Title: Bicdl2, BICD family-like cargo adapter 2, Mus musculus [Q8CHW5]

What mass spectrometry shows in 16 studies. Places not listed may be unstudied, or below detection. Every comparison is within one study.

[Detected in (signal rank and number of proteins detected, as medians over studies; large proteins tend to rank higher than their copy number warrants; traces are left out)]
cardiomyocytes [#540 of 910 (1 study)]
colon epithelium (Mus musculus with Citrobacter rodentium) [#2300 of 6300 (1 study)]
intestinal crypts [#2200 of 4100 (1 study)]
paw skin [#3000 of 6900 (2 studies, 2900 to 3100)]
colon epithelial cells [#3000 of 6800 (3 studies, 2700 to 3800)]
intestinal epithelial cells [#4400 of 7300 (1 study)]
stomach [#4700 of 7700 (3 studies, 4200 to 5300)]
colon [#5200 of 7500 (1 study)]

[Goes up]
Foxn1 overexpression vs GFP control, both in normoxia, in cultured mouse keratinocytes co-cultured with dermal fibroblasts: 1.7-fold
Foxn1 overexpression vs GFP control, both in hypoxia, in cultured mouse keratinocytes co-cultured with dermal fibroblasts: 1.9-fold

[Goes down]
CRM12 C. rodentium-attached cells (6 dpi) vs uninfected, in EpCAM+ colonic epithelial cells sorted from distal colon of C57BL/6 mice: 1.4-fold (n=3)
4F mini-oocytes (day 21) vs in vivo fully grown oocytes, in oocyte-like cells (mini-oocytes) induced in culture from mouse embryonic stem cells vs fully grown oocytes collected from ovaries of mice: quantified only in In vivo oocytes (n=3)
8F mini-oocytes (day 21) vs in vivo fully grown oocytes, in oocyte-like cells (mini-oocytes) induced in culture from mouse embryonic stem cells vs fully grown oocytes collected from ovaries of mice: quantified only in In vivo oocytes (n=3)